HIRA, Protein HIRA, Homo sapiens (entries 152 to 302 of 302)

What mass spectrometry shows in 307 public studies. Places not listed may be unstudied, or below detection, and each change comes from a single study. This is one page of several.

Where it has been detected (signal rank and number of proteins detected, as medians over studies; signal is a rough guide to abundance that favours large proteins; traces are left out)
* T-ALL cells | no. 4700 of 7500 (1 study)
* TT cells | no. 4900 of 8100 (1 study)
* H441 cells | no. 4800 of 7700 (2 studies, 4500 to 5100)
* iPSC-derived dopaminergic neurons | no. 5100 of 8800 (1 study)
* fibroblasts (Homo sapiens with Human betaherpesvirus 5) | no. 4500 of 6900 (1 study)
* neural stem cells | no. 5000 of 8400 (2 studies, 4000 to 6000)
* A2780 cells | no. 4800 of 7600 (2 studies, 4500 to 5000)
* giant cell tumor of bone cells | no. 4600 of 7000 (1 study)
* PANC-1 cells | no. 5000 of 8200 (2 studies, 4500 to 5400)
* fibroblasts | no. 4800 of 7600 (1 study)
* hTERT RPE-1 cells | no. 4900 of 7800 (2 studies, 4600 to 5200)
* leukemic stem/progenitor cells | no. 4900 of 7800 (1 study)
* THP-1 macrophages (Homo sapiens with Vaccinia virus) | no. 4700 of 7200 (1 study)
* HUVEC | no. 5100 of 8500 (3 studies, 4000 to 5400)
* KCNR cells | no. 5200 of 8700 (1 study)
* HMC3 cells | no. 5000 of 8100 (2 studies, 4900 to 5100)
* kidney endothelial cells | no. 5200 of 8500 (1 study)
* HaCaT cells (Homo sapiens with Human alphaherpesvirus 1) | no. 4600 of 6600 (1 study)
* SW1463 cells | no. 5200 of 8600 (1 study)
* cancer cell lines | no. 4800 of 7300 (1 study)
* hESC-derived organoids | no. 4800 of 7200 (1 study)
* bone marrow mesenchymal stem cells | no. 4800 of 7100 (1 study)
* lung endothelial cells | no. 5200 of 8500 (1 study)
* MD55A3 cells | no. 5000 of 7700 (1 study)
* PC-3 cells | no. 5400 of 9000 (1 study)
* T47D cells | no. 4700 of 6900 (1 study)
* cholangiocytes | no. 5000 of 7500 (1 study)
* glioma stem cells | no. 5400 of 8500 (2 studies, 4500 to 6200)
* VCaP cells | no. 4900 of 7100 (1 study)
* CD34+ hematopoietic stem/progenitor cells | no. 4900 of 7000 (1 study)
* brain endothelial cells | no. 5400 of 8500 (1 study)
* aortic endothelial cells | no. 5400 of 8600 (1 study)
* iPSC-derived retinal pigment epithelium | no. 5100 of 7600 (1 study)
* OV81.2 cells | no. 5000 of 7200 (1 study)
* A549 cells | no. 5400 of 8400 (4 studies, 4200 to 6000)
* cardiac endothelial cells | no. 5400 of 8400 (1 study)
* endothelial colony forming cells | no. 5500 of 8300 (1 study)
* MCF10A cells | no. 5500 of 8300 (2 studies, 4900 to 6100)
* medulloblastoma | no. 5300 of 7700 (2 studies, 4900 to 5700)
* lung | no. 6000 of 9800 (2 studies, 5700 to 6300)
* liver endothelial cells | no. 5600 of 8400 (1 study)
* HFFF-TERT fibroblasts (Homo sapiens with Human betaherpesvirus 5) | no. 5400 of 7800 (1 study)
* lymphoma cell lines | no. 5900 of 9100 (1 study)
* blood outgrowth endothelial cells | no. 5700 of 8300 (1 study)
* medulloblastoma tumor | no. 5700 of 8300 (1 study)
* cultured cancer cells | no. 5800 of 8300 (1 study)
* kidney tubular epithelial cells | no. 6300 of 9200 (1 study)

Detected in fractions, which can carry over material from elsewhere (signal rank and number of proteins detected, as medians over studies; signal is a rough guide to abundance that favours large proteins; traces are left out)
* Huh7 cells, nucleus | no. 580 of 4200 (1 study)
* HEK293 cells, chromatin | no. 820 of 4500 (1 study)
* U2OS cells, chromatin | no. 740 of 3600 (2 studies, 710 to 760)
* RPE1 cells, chromatin | no. 860 of 4600 (1 study)

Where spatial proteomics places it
* nucleus | NCI-H1975 cells, NCI-H2009 cells, NCI-H727 cells, HEK293 cells, iNeurons
* chromatin | U2OS cells

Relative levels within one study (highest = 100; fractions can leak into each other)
* induced pluripotent stem cells 100, HUVEC 42, iPSC-derived endothelial cells 24
* Jurkat cells 100, HEK293T cells 65, SK-N-AS cells 51, CAL-33 cells 42
* HEK293T cells 100, U2OS cells 71, RPE1 cells 53, HCT116 cells 43
* K562 cells 100, Jurkat cells 24, MCF7 cells 16, U2OS cells 16, down to A549 cells 3
* fractions of neural stem cells: nucleus 100, whole 16, cytosol 7
* K562 cells 100, MOLM-16 cells 32, NOMO-1 cells 32
* fractions of HEK293T cells: REEP5-positive ER membrane vesicles 100, microsomes 47, whole 30

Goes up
* human 22Rv1 prostate cancer cells vs human RWPE-1 benign prostate epithelial cells | 22Rv1 prostate cancer cells vs benign RWPE-1 cells, both in MEM | 2.5× (n=3)
* human cultured cells | cysteine vs untreated | 1.8× (n=3)
* crude chromatin fraction of human HEK293 cells | heat shock vs control | 2.4× (n=3)
* crude chromatin fraction of human HEK293 cells | heat shock followed by recovery vs control | 1.7× (n=3)
* human HEK293T cells | cPDS vs untreated | 1.6× (n=5)
* CD34-positive hematopoietic stem cells from mobilized peripheral blood of healthy donors, expanded in vitro | 14 days on 2D polystyrene vs day 0 | 3.2× (n=4)
* human induced pluripotent stem cells 201B7 vs human dermal fibroblasts HDF1388 in culture | iPSC 201B7 vs parental dermal fibroblasts | 1.8× (n=3)
* human NGN3-inducible iPSC-derived neurons (NGN3m line) differentiated in culture | day 5 vs day 0 of doxycycline-induced NGN3 differentiation | 2× (n=3)
* human NGN3-inducible iPSC-derived neurons (NGN3m line) differentiated in culture | day 5 vs day 3 of doxycycline-induced NGN3 differentiation | 2.3× (n=3)
* human LNCaP prostate cancer cells vs human RWPE-1 benign prostate epithelial cells | LNCaP prostate cancer cells vs benign RWPE-1 cells, both in MEM | 1.8× (n=3)
* human PC3 prostate cancer cells vs human RWPE-1 benign prostate epithelial cells | PC3 prostate cancer cells vs benign RWPE-1 cells, both in MEM | 1.8× (n=3)
* in vitro differentiated human SGBS adipocytes | rosiglitazone vs DMSO (8 days) | 1.7× (n=3)
* in vitro differentiated human SGBS adipocytes | 10 µM TBBPS vs DMSO (8 days) | 1.8× (n=4)
* human THP-1 monocytic cells | 40 nM bis-HTE-dd-cGAMP for 18 h vs untreated | 2× (n=4)
* human WaGa Merkel cell carcinoma cells | TA shRNA knockdown vs no knockdown, both with doxycycline for 9 days | 1.6× (n=3)

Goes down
* 10-week cortical organoids differentiated from human induced pluripotent stem cells vs human induced pluripotent stem cells (UCLiOO017-A-1 line) | cortical organoids (IDMA medium) vs undifferentiated iPSCs | quantified only in iPSC (n=3)
* cultured human cells | Toxoplasma gondii infection vs uninfected | quantified only in uninfected (n=6)
* cultured human cells | covalent PIN1 inhibitor CL41 vs DMSO | 1.5× (n=2)
* cultured human cells | covalent PIN1 inhibitor CL71 vs DMSO | 1.3× (n=2)
* human H9 embryonic stem cells grown on Matrigel after passage on mouse feeder fibroblasts | DAP5 shRNA knockdown vs non-targeting shRNA | 1.5× (n=4)
* patient-derived GNS166 glioma stem cells cultured as adherent neural stem cell cultures | 5 µM FRB44 vs untreated | 1.6× (n=4)
* human HEK293 cells | COX6B1 knockout vs wild type | 1.7× (n=3)
* human HEK293 cells | ATP5F1B knockout vs wild type | 1.8× (n=3)
* human HT29 colorectal cancer cells | PHD2 and GSTP1 double knockout vs control | 1.9× (n=3)
* proliferative early-passage human IMR90 lung fibroblasts | Inflachromene (5 days) vs untreated | 1.6× (n=3)
* proliferative early-passage human IMR90 lung fibroblasts | DMAG-17 (3 days) vs untreated | 2.3× (n=3)
* human iPSC-derived cardiomyocytes | day 60 vs day 5 of maturation, wild type | 3× (n=3)
* human iPSC-derived endothelial cells vs human induced pluripotent stem cells | iPSC-derived endothelial cells (day 21) vs undifferentiated iPSCs | 4.1× (n=3)
* human induced pluripotent stem cells differentiated into keratinocytes in culture | day 17 of differentiation vs day 0 | 1.8× (n=5)
* human KOLF2.1J iPSCs differentiated into neurons in culture | day 14 of neuronal differentiation vs undifferentiated iPSCs | 1.5× (n=5)
* human KOLF2.1J iPSCs differentiated into neurons in culture | day 21 of neuronal differentiation vs undifferentiated iPSCs | 1.9× (n=5)
* human KOLF2.1J iPSCs differentiated into neurons in culture | day 28 of neuronal differentiation vs undifferentiated iPSCs | 2.3× (n=5)
* NP-40-soluble proteins of human K562 cells | heat shock (0 h recovery) vs mock shock | 2× (n=3)
* NP-40-soluble proteins of human K562 cells | heat shock (1 h recovery) vs mock shock | 1.8× (n=3)
* NP-40-soluble proteins of human K562 cells | heat shock (2 h recovery) vs mock shock | 1.7× (n=3)
* NP-40-soluble proteins of human K562 cells | heat shock (3 h recovery) vs mock shock | 1.6× (n=3)
* lysosomes isolated by Lyso-IP from human K562 CRISPRi cells (total lysosomal extract) | ATP6V1E1 knockdown vs non-targeting control | 2.3× (n=3)
* Mel-167 circulating melanoma tumor cell line with doxycycline-inducible CTTN shRNA | doxycycline-induced CTTN knockdown vs uninduced | 1.7× (n=3)
* human ReNcell neural stem cells differentiated into neurons | day 8 vs day 0 of neuronal induction, 2D culture | 1.6× (n=2)
* human ReNcell neural stem cells differentiated into neurons | day 18 vs day 0 of neuronal induction, 2D culture | 2× (n=2)
* in vitro differentiated human SGBS adipocytes | 10 µM TBBPA vs DMSO (4 days) | quantified only in DMSO 4 days (n=4)
* human SH-SY5Y neuroblastoma cells | FT671 vs DMSO, undifferentiated | 1.7× (n=3)
* human SH-SY5Y neuroblastoma cells | retinoic acid then retinoic acid plus TPA in 3% FBS for 6 days vs undifferentiated | 1.7× (n=3)
* formalin-fixed paraffin-embedded testis biopsies from men with azoospermia | Sertoli cell only syndrome vs obstructive azoospermia with normal spermatogenesis | 1.6× (n=9)

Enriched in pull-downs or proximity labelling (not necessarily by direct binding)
* co-immunoprecipitations from human A549-ACE2 cells | anti-SND1 pull-down vs IgG, uninfected cells | 3× (n=2)
* co-immunoprecipitations from human A549-ACE2 cells | anti-SND1 pull-down vs IgG, SARS-CoV-2 infected cells | 5.6× (n=2)
* streptavidin pull-downs of biotinylated proteins from human AD-293 cells transiently expressing BirA* fusions, grown with biotin | BirA*-TLK1 pull-down vs BirA* alone | quantified only in TLK1 bait (n=3)
* anti-HA pull-downs from human cultured cells arrested in mitosis with nocodazole and treated with BI-2536 | PLK1-3HA pull-down vs control pull-down | 6.2× (n=6)
* engineered vascular tissues (fibrin-based 3D hydrogels) from primary human aortic smooth muscle cells, deglycosylated | guanidine-extracted ECM-enriched fraction vs tissue lysis buffer soluble fraction | 5.5× (n=7)
* chromatin immunoprecipitates from doxycycline-induced human H9-TCF7L1 embryonic stem cells | anti-FLAG (FLAG-TCF7L1) pull-down vs IgG control | quantified only in FLAG-TCF7L1 (n=3)
* anti-HA pull-downs from human HEK293 cells | wild-type HA-N-MYC pull-down vs control pull-down | 7.4× (n=2)
* anti-HA pull-downs from human HEK293 cells | P44L HA-N-MYC pull-down vs control pull-down | 13× (n=2)
* streptavidin pull-downs from human HEK293T cells transiently expressing BirA* fusion proteins | BirA*-CoREST1 pull-down vs BirA*-NLS | 3× (n=3)
* streptavidin pull-downs of biotinylated proteins from human HEK293T cells | C-terminal BirA-PAX3-FOXO1 proximity labelling vs BirA alone | 3× (n=4)
* anti-GFP chromatin pull-downs from human HEK293T cells with doxycycline-induced GFP-tagged protein | ZBTB11-GFP pull-down vs GFP alone | quantified only in ZBTB11-GFP (n=2)
* streptavidin pull-downs of biotinylated proteins from human HEK293T cells expressing miniTurbo fusions | ZNF746 miniTurbo pull-down (DMSO) vs NLS-miniTurbo control | quantified only in ZNF746 DMSO (n=3)
* streptavidin pull-downs of biotinylated proteins from human MRC-5/hTERT lung fibroblasts expressing TurboID fusions | IRF9-TurboID vs TurboID-GFP, both with IFN-α2 for 120 min | quantified only in IRF9 120 min (n=3)
* RIME pull-downs from human OCI-Ly7 lymphoma cells | anti-PCGF6 pull-down vs rabbit IgG, DMSO-treated cells | quantified only in PCGF6 DMSO (n=4)
* streptavidin pull-downs of biotinylated proteins from human RKO cells expressing TurboID-TRIM52 vs streptavidin pull-downs of biotinylated proteins from human RKO cells expressing TurboID-EGFP | TurboID-TRIM52 pull-down vs TurboID-EGFP pull-down, both untreated | 2× (n=3)
* streptavidin pull-downs from human U2OS cell lines stably expressing TurboID constructs | TurboID-PML wild type vs TurboID alone | quantified only in PML WT (n=3)
* streptavidin pull-downs from human U2OS cell lines stably expressing TurboID constructs | TurboID-PML 3MAS mutant vs TurboID alone | quantified only in PML 3MAS (n=3)

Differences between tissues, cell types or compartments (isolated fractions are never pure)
* Homo sapiens CD4+ T cells | nucleus vs cytosol, resting cells | 8.1× higher (n=3)
* Homo sapiens cultured cells | nucleus vs cytoplasm in mock-infected cells | quantified only in mock nucleus (n=4)
* Homo sapiens HEK293F cells | nuclear fraction vs cytoplasmic fraction | quantified only in nucleus input (n=4)
* human HEK293T cells expressing cleavable epitope-tagged REEP5 | microsomes vs cell lysate | 1.4× higher (n=3)
* Homo sapiens | HUVECs vs iPSCs | 2.4× lower (n=3)
* human neural stem cells | nucleus vs whole cell input | 5.9× higher (n=4)
* human neural stem cells | nucleus vs cytosol | 14× higher (n=4)

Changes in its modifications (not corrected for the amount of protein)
* S538 phosphorylation (P54198): human ML-1 cells | 10% serum (10 min) vs untreated | 25× higher (n=4)
* S538 phosphorylation (P54198): human SU-DHL-4 cells | additional 10% serum (10 min) vs untreated | 1.8× lower (n=4)
* S543 phosphorylation (P54198): human PANC-1 pancreatic carcinoma cells | vvDD-IL2 vaccinia virus infection vs mock | 2× higher (n=4)
* S549 phosphorylation (P54198): human HaCaT cells | 10% serum (10 min) vs untreated | 3.6× lower (n=4)
* S549 phosphorylation (P54198): human ML-1 cells | 10% serum (10 min) vs untreated | 2.2× lower (n=4)
* S549 phosphorylation (P54198): human RPE1 epithelial cells | DYRK1B-SFB overexpression (doxycycline, 36 h) vs DYRK1B control line | 1.8× higher (n=2)
* S567 phosphorylation (P54198): human PANC-1 pancreatic carcinoma cells | vvDD-IL2 vaccinia virus infection vs mock | 2.1× higher (n=4)
* S573 phosphorylation (P54198): human PANC-1 pancreatic carcinoma cells | vvDD-IL2 vaccinia virus infection vs mock | 3.3× higher (n=4)
* S610 and/or S611 and/or S612 phosphorylation (P54198): human Jurkat T cells | activation for 6 h vs unstimulated | 1.8× higher (n=3)
* S610 and/or S611 and/or S612 phosphorylation (P54198): human Jurkat T cells | activation for 18 h vs unstimulated | 1.8× higher (n=3)
* S650 phosphorylation (P54198): human PANC-1 pancreatic carcinoma cells | vvDD-IL2 vaccinia virus infection vs mock | 1.9× higher (n=4)
* S658 phosphorylation (P54198): human PANC-1 pancreatic carcinoma cells | vvDD-IL2 vaccinia virus infection vs mock | 2.3× higher (n=4)
* S661 phosphorylation (P54198): human BL-2 Burkitt lymphoma cells | 30 min anti-IgM stimulation vs unstimulated, both with DMSO solvent | 1.6× higher (n=2)
* S661 phosphorylation (P54198): human HaCaT cells | 10% serum (10 min) vs untreated | 1.7× lower (n=4)
* S661 phosphorylation (P54198): human HCT116 cells | Salmonella infection (30 min) vs uninfected | 3.8× higher (n=3)
* S661 phosphorylation (P54198): human HCT116 cells | Salmonella infection (2 h) vs uninfected | 2× higher (n=3)
* S661 phosphorylation (P54198): human HCT116 cells | Salmonella infection for 2 h vs 30 min | 1.9× lower (n=3)
* S661 phosphorylation (P54198): CMAS knockout THP-1 macrophages stimulated with LPS | lipid-tethered Siglec-9 glycopolypeptide vs vehicle, both with LPS for 5 min | 1.9× higher (n=3)
* S675 phosphorylation (P54198): human HaCaT cells | 10% serum (10 min) vs untreated | 4.2× higher (n=4)
* S675 phosphorylation (P54198): human ML-1 cells | 10% serum (10 min) vs untreated | 2.6× higher (n=4)
* S675 phosphorylation (P54198): human PANC-1 pancreatic carcinoma cells | vvDD-IL2 vaccinia virus infection vs mock | 2.7× higher (n=4)
* T555 phosphorylation (P54198): human PANC-1 pancreatic carcinoma cells | vvDD-IL2 vaccinia virus infection vs mock | 2.1× lower (n=4)
* T586 phosphorylation (P54198): human BL-2 Burkitt lymphoma cells | 30 min anti-IgM stimulation vs unstimulated, both with DMSO solvent | 1.4× lower (n=2)